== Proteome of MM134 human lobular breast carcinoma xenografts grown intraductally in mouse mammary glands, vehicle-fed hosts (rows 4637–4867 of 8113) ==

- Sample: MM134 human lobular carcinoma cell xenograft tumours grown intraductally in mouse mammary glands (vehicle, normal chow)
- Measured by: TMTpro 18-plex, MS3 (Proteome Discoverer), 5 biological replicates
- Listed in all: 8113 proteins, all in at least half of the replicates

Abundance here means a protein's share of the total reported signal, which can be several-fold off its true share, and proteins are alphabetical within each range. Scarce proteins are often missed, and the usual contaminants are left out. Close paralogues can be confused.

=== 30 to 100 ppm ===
- Actr10 (Actin-related protein 10) from Mus musculus
- ACTR3 (Actin-related protein 3) from Homo sapiens
- Adgre5 (Adhesion G protein-coupled receptor E5) from Mus musculus
- ADGRL2 (Adhesion G protein-coupled receptor L2) from Homo sapiens
- AGK (Acylglycerol kinase, mitochondrial) from Homo sapiens
- AGTRAP (Type-1 angiotensin II receptor-associated protein) from Homo sapiens
- Ak3 (GTP:AMP phosphotransferase AK3, mitochondrial) from Mus musculus
- ALDH16A1 (Aldehyde dehydrogenase family 16 member A1) from Homo sapiens
- ANXA11 (Annexin A11) from Homo sapiens
- Ap2a1 (AP-2 complex subunit alpha-1) from Mus musculus
- AP2S1 (AP-2 complex subunit sigma) from Homo sapiens
- Arfip1 (Arfaptin-1) from Mus musculus
- ARL3 (ADP-ribosylation factor-like protein 3) from Homo sapiens
- Armc10 (Armadillo repeat-containing protein 10) from Mus musculus
- As3mt (Arsenite methyltransferase) from Mus musculus
- Aspa (Aspartoacylase) from Mus musculus
- Asrgl1 (Isoaspartyl peptidase/L-asparaginase) from Mus musculus
- ATAD2 (ATPase family AAA domain-containing protein 2) from Homo sapiens
- Atp5f1c (ATP synthase F(1) complex subunit gamma, mitochondrial) from Mus musculus
- ATXN7L3B (Ataxin-7-like protein 3B) from Homo sapiens
- Bcl2l1 (Bcl-2-like protein 1) from Mus musculus
- BID (BH3-interacting domain death agonist) from Homo sapiens
- BMS1 (Ribosome biogenesis protein BMS1 homolog) from Homo sapiens
- BNIP1 (Vesicle transport protein SEC20) from Homo sapiens
- BRAF (Serine/threonine-protein kinase B-raf) from Homo sapiens
- BSDC1 (BSD domain-containing protein 1) from Homo sapiens
- CADPS2 (Calcium-dependent secretion activator 2) from Homo sapiens
- Cd209b (CD209 antigen-like protein B) from Mus musculus
- Cd81 (CD81 antigen) from Mus musculus
- Cds2 (Phosphatidate cytidylyltransferase 2) from Mus musculus
- CHD1L (Chromodomain-helicase-DNA-binding protein 1-like) from Homo sapiens
- CHMP3 (Charged multivesicular body protein 3) from Homo sapiens
- CHP1 (Calcineurin B homologous protein 1) from Homo sapiens
- Ciapin1 (Anamorsin) from Mus musculus
- CLDN3 (Claudin-3) from Homo sapiens
- Clns1a (Methylosome subunit pICln) from Mus musculus
- CLUH (Clustered mitochondria protein homolog) from Homo sapiens
- CMTR1 (Cap-specific mRNA (nucleoside-2'-O-)-methyltransferase 1) from Homo sapiens
- CNN3 (Calponin-3) from Homo sapiens
- Cnot7 (CCR4-NOT transcription complex subunit 7) from Mus musculus
- Commd8 (COMM domain-containing protein 8) from Mus musculus
- Cox17 (Cytochrome c oxidase copper chaperone) from Mus musculus
- Csf1r (Macrophage colony-stimulating factor 1 receptor) from Mus musculus
- CUL4A (Cullin-4A) from Homo sapiens
- Cyb5r1 (NADH-cytochrome b5 reductase 1) from Mus musculus
- CYTH2 (Cytohesin-2) from Homo sapiens
- Dctn3 (Dynactin subunit 3) from Mus musculus
- Ddah2 (Putative hydrolase DDAH2) from Mus musculus
- Dkc1 (H/ACA ribonucleoprotein complex subunit DKC1) from Mus musculus
- Dnaja1 (DnaJ homolog subfamily A member 1) from Mus musculus
- Dnajc8 (DnaJ homolog subfamily C member 8) from Mus musculus
- DNTTIP2 (Deoxynucleotidyltransferase terminal-interacting protein 2) from Homo sapiens
- DPP4 (Dipeptidyl peptidase 4) from Homo sapiens
- Dpysl4 (Dihydropyrimidinase-related protein 4) from Mus musculus
- DSC2 (Desmocollin-2) from Homo sapiens
- Dysf (Dysferlin) from Mus musculus
- EBAG9 (Receptor-binding cancer antigen expressed on SiSo cells) from Homo sapiens
- EEIG2 (EEIG family member 2) from Homo sapiens
- Ehd4 (EH domain-containing protein 4) from Mus musculus
- EHMT1 (Histone-lysine N-methyltransferase EHMT1) from Homo sapiens
- EIF2S3 (Eukaryotic translation initiation factor 2 subunit 3) from Homo sapiens
- Eif3b (Eukaryotic translation initiation factor 3 subunit B) from Mus musculus
- EIF3D (Eukaryotic translation initiation factor 3 subunit D) from Homo sapiens
- Eif3j2 (Eukaryotic translation initiation factor 3 subunit J-B) from Mus musculus
- EIF4ENIF1 (Eukaryotic translation initiation factor 4E transporter) from Homo sapiens
- ENSA (Alpha-endosulfine) from Homo sapiens
- Fdps (Farnesyl pyrophosphate synthase) from Mus musculus
- FDX2 (Ferredoxin-2, mitochondrial) from Homo sapiens
- Fgfr1op2 (FGFR1 oncogene partner 2 homolog) from Mus musculus
- Fkbp7 (Peptidyl-prolyl cis-trans isomerase FKBP7) from Mus musculus
- FNTA (Protein farnesyltransferase/geranylgeranyltransferase type-1 subunit alpha) from Homo sapiens
- Fscn1 (Fascin) from Mus musculus
- Fto (Alpha-ketoglutarate-dependent dioxygenase FTO) from Mus musculus
- Gan (Gigaxonin) from Mus musculus
- Ganc (Neutral alpha-glucosidase C) from Mus musculus
- GGA3 (ADP-ribosylation factor-binding protein GGA3) from Homo sapiens
- Ggh (Gamma-glutamyl hydrolase) from Mus musculus
- GMFB (Glia maturation factor beta) from Homo sapiens
- Gns (N-acetylglucosamine-6-sulfatase) from Mus musculus
- Golga2 (Golgin subfamily A member 2) from Mus musculus
- Golm1 (Golgi membrane protein 1) from Mus musculus
- Gp1ba (Platelet glycoprotein Ib alpha chain) from Mus musculus
- GP2 (Pancreatic secretory granule membrane major glycoprotein GP2) from Homo sapiens
- Gpt (Alanine aminotransferase 1) from Mus musculus
- Gripap1 (GRIP1-associated protein 1) from Mus musculus
- GSK3B (Glycogen synthase kinase-3 beta) from Homo sapiens
- Hint1 (Adenosine 5'-monophosphoramidase HINT1) from Mus musculus
- Hspa9 (Stress-70 protein, mitochondrial) from Mus musculus
- Idi1 (Isopentenyl-diphosphate Delta-isomerase 1) from Mus musculus
- IDS (Iduronate 2-sulfatase) from Homo sapiens
- IGF1R (Insulin-like growth factor 1 receptor) from Homo sapiens
- IMPDH1 (Inosine-5'-monophosphate dehydrogenase 1) from Homo sapiens
- Inpp1 (Inositol polyphosphate 1-phosphatase) from Mus musculus
- INTS13 (Integrator complex subunit 13) from Homo sapiens
- IP6K1 (Inositol hexakisphosphate kinase 1) from Homo sapiens
- IREB2 (Iron-responsive element-binding protein 2) from Homo sapiens
- IRX5 (Iroquois-class homeodomain protein IRX-5) from Homo sapiens
- ITCH (E3 ubiquitin-protein ligase Itchy homolog) from Homo sapiens
- Itga2 (Integrin alpha-2) from Mus musculus
- JUND (Transcription factor JunD) from Homo sapiens
- Kdsr (3-ketodihydrosphingosine reductase) from Mus musculus
- Kif1b (Kinesin-like protein KIF1B) from Mus musculus
- KNTC1 (Kinetochore-associated protein 1) from Homo sapiens
- LMF2 (Lipase maturation factor 2) from Homo sapiens
- LPGAT1 (Acyl-CoA:lysophosphatidylglycerol acyltransferase 1) from Homo sapiens
- Lyrm4 (LYR motif-containing protein 4) from Mus musculus
- MADD (MAP kinase-activating death domain protein) from Homo sapiens
- MAN2B2 (Epididymis-specific alpha-mannosidase) from Homo sapiens
- Mbl2 (Mannose-binding protein C) from Mus musculus
- MED28 (Mediator of RNA polymerase II transcription subunit 28) from Homo sapiens
- METTL2B (tRNA N(3)-cytidine methyltransferase METTL2B) from Homo sapiens
- Mia2 (Melanoma inhibitory activity protein 2) from Mus musculus
- Mndal (Myeloid cell nuclear differentiation antigen-like protein) from Mus musculus
- Mrpl46 (Large ribosomal subunit protein mL46) from Mus musculus
- Msra (Mitochondrial peptide methionine sulfoxide reductase) from Mus musculus
- MT2A (Metallothionein-2) from Homo sapiens
- MTFR1L (Mitochondrial fission regulator 1-like) from Homo sapiens
- Mthfs (5-formyltetrahydrofolate cyclo-ligase) from Mus musculus
- Mtres1 (Mitochondrial transcription rescue factor 1) from Mus musculus
- MTURN (Maturin) from Homo sapiens
- Naa50 (N-alpha-acetyltransferase 50) from Mus musculus
- Naaa (N-acylethanolamine-hydrolyzing acid amidase) from Mus musculus
- Naga (Alpha-N-acetylgalactosaminidase) from Mus musculus
- Napa (Alpha-soluble NSF attachment protein) from Mus musculus
- NARS2 (Asparaginyl-tRNA synthetase) from Homo sapiens
- NCOA2 (Nuclear receptor coactivator 2) from Homo sapiens
- NDUFAF4 (NADH dehydrogenase [ubiquinone] 1 alpha subcomplex assembly factor 4) from Homo sapiens
- NECTIN2 (Nectin-2) from Homo sapiens
- Nectin2 (Nectin-2) from Mus musculus
- NEDD4L (E3 ubiquitin-protein ligase NEDD4-like) from Homo sapiens
- Nf1 (Neurofibromin) from Mus musculus
- Nf2 (Merlin) from Mus musculus
- NSF (Vesicle-fusing ATPase) from Homo sapiens
- Nt5c2 (Cytosolic purine 5'-nucleotidase) from Mus musculus
- NUDCD2 (NudC domain-containing protein 2) from Homo sapiens
- OCIAD1 (OCIA domain-containing protein 1) from Homo sapiens
- OXA1L (Mitochondrial inner membrane protein OXA1L) from Homo sapiens
- Pak2 (Serine/threonine-protein kinase PAK 2) from Mus musculus
- Pakap (PALM2-AKAP2 fusion protein) from Mus musculus
- Palld (Palladin) from Mus musculus
- Pals2 (Protein PALS2) from Mus musculus
- PANK1 (Pantothenate kinase 1) from Homo sapiens
- Pck1 (Phosphoenolpyruvate carboxykinase, cytosolic [GTP]) from Mus musculus
- Pck2 (Phosphoenolpyruvate carboxykinase [GTP], mitochondrial) from Mus musculus
- PCMTD2 (Protein-L-isoaspartate O-methyltransferase domain-containing protein 2) from Homo sapiens
- PDCL3 (Phosducin-like protein 3) from Homo sapiens
- Pdxdc1 (Pyridoxal-dependent decarboxylase domain-containing protein 1) from Mus musculus
- Pecr (Peroxisomal trans-2-enoyl-CoA reductase) from Mus musculus
- PEX1 (Peroxisomal ATPase PEX1) from Homo sapiens
- Pfdn1 (Prefoldin subunit 1) from Mus musculus
- Pfdn5 (Prefoldin subunit 5) from Mus musculus
- Pgm3 (Phosphoacetylglucosamine mutase) from Mus musculus
- Pgp (Glycerol-3-phosphate phosphatase) from Mus musculus
- Phgdh (D-3-phosphoglycerate dehydrogenase) from Mus musculus
- PLCB4 (1-phosphatidylinositol 4,5-bisphosphate phosphodiesterase beta-4) from Homo sapiens
- POLR2I (DNA-directed RNA polymerase II subunit RPB9) from Homo sapiens
- Por (NADPH--cytochrome P450 reductase) from Mus musculus
- PPP1R11 (E3 ubiquitin-protein ligase PPP1R11) from Homo sapiens
- PREX1 (Phosphatidylinositol 3,4,5-trisphosphate-dependent Rac exchanger 1 protein) from Homo sapiens
- Prkcz (Protein kinase C zeta type) from Mus musculus
- Prrc2c (Protein PRRC2C) from Mus musculus
- Psmb8 (Proteasome subunit beta type-8) from Mus musculus
- Psmd5 (26S proteasome non-ATPase regulatory subunit 5) from Mus musculus
- Ptgr2 (Prostaglandin reductase 2) from Mus musculus
- Rab32 (Ras-related protein Rab-32) from Mus musculus
- Rab3d (Ras-related protein Rab-3D) from Mus musculus
- RAB4B (Ras-related protein Rab-4B) from Homo sapiens
- RALGAPA2 (Ral GTPase-activating protein subunit alpha-2) from Homo sapiens
- Rap1gap (Rap1 GTPase-activating protein 1) from Mus musculus
- Rap1gds1 (Rap1 GTPase-GDP dissociation stimulator 1) from Mus musculus
- RAPGEF6 (Rap guanine nucleotide exchange factor 6) from Homo sapiens
- Rbpms (RNA-binding protein with multiple splicing) from Mus musculus
- Retn (Resistin) from Mus musculus
- RHPN2 (Rhophilin-2) from Homo sapiens
- RILPL1 (RILP-like protein 1) from Homo sapiens
- RNPS1 (RNA-binding protein with serine-rich domain 1) from Homo sapiens
- Rock2 (Rho-associated protein kinase 2) from Mus musculus
- RPL36 (Large ribosomal subunit protein eL36) from Homo sapiens
- Rplp0 (Large ribosomal subunit protein uL10) from Mus musculus
- RRP1B (Ribosomal RNA processing protein 1 homolog B) from Homo sapiens
- Rsu1 (Ras suppressor protein 1) from Mus musculus
- Sardh (Sarcosine dehydrogenase, mitochondrial) from Mus musculus
- SCPEP1 (Retinoid-inducible serine carboxypeptidase) from Homo sapiens
- SERPINI1 (Neuroserpin) from Homo sapiens
- Sfxn1 (Sideroflexin-1) from Mus musculus
- Sh3kbp1 (SH3 domain-containing kinase-binding protein 1) from Mus musculus
- SLC25A11 (Mitochondrial 2-oxoglutarate/malate carrier protein) from Homo sapiens
- SLC25A46 (Mitochondrial outer membrane protein SLC25A46) from Homo sapiens
- Slc36a2 (Proton-coupled amino acid transporter 2) from Mus musculus
- Slk (STE20-like serine/threonine-protein kinase) from Mus musculus
- Smap1 (Stromal membrane-associated protein 1) from Mus musculus
- SMARCD2 (SWI/SNF-related matrix-associated actin-dependent regulator of chromatin subfamily D member 2) from Homo sapiens
- SMC1A (Structural maintenance of chromosomes protein 1A) from Homo sapiens
- Smtn (Smoothelin) from Mus musculus
- SQLE (Squalene monooxygenase) from Homo sapiens
- SSBP3 (Single-stranded DNA-binding protein 3) from Homo sapiens
- Ssr4 (Translocon-associated protein subunit delta) from Mus musculus
- Stx12 (Syntaxin-12) from Mus musculus
- Stx7 (Syntaxin-7) from Mus musculus
- Suclg2 (Succinate--CoA ligase [GDP-forming] subunit beta, mitochondrial) from Mus musculus
- Sumo3 (Small ubiquitin-related modifier 3) from Mus musculus
- SYNJ1 (Synaptojanin-1) from Homo sapiens
- SYNJ2 (Synaptojanin-2) from Homo sapiens
- Taok2 (Serine/threonine-protein kinase TAO2) from Mus musculus
- TMOD1 (Tropomodulin-1) from Homo sapiens
- TNFAIP8L3 (Tumor necrosis factor alpha-induced protein 8-like protein 3) from Homo sapiens
- TOM1L1 (TOM1-like protein 1) from Homo sapiens
- TOR1B (Torsin-1B) from Homo sapiens
- TOR2A (Torsin-2A) from Homo sapiens
- Tpt1 (Translationally-controlled tumor protein) from Mus musculus
- TRMT1L (tRNA (guanine(27)-N(2))-dimethyltransferase) from Homo sapiens
- TRUB1 (Pseudouridylate synthase TRUB1) from Homo sapiens
- TSPAN31 (Tetraspanin-31) from Homo sapiens
- Ube2s (Ubiquitin-conjugating enzyme E2 S) from Mus musculus
- Ubl7 (Ubiquitin-like protein 7) from Mus musculus
- UCHL5 (Ubiquitin carboxyl-terminal hydrolase isozyme L5) from Homo sapiens
- UCKL1 (Uridine-cytidine kinase-like 1) from Homo sapiens
- Usp5 (Ubiquitin carboxyl-terminal hydrolase 5) from Mus musculus
- VPS11 (Vacuolar protein sorting-associated protein 11 homolog) from Homo sapiens
- VPS13B (Intermembrane lipid transfer protein VPS13B) from Homo sapiens
- VPS50 (Syndetin) from Homo sapiens
- VPS52 (Vacuolar protein sorting-associated protein 52 homolog) from Homo sapiens
- Vwf (von Willebrand factor) from Mus musculus
- WDR37 (WD repeat-containing protein 37) from Homo sapiens
- XYLB (Xylulose kinase) from Homo sapiens
- ZER1 (Protein zer-1 homolog) from Homo sapiens
- ZFP91 (E3 ubiquitin-protein ligase ZFP91) from Homo sapiens
- ZFTRAF1 (Zinc finger TRAF-type-containing protein 1) from Homo sapiens
- ZNF787 (Zinc finger protein 787) from Homo sapiens
- Zpr1 (Zinc finger protein ZPR1) from Mus musculus
- ZSWIM8 (Zinc finger SWIM domain-containing protein 8) from Homo sapiens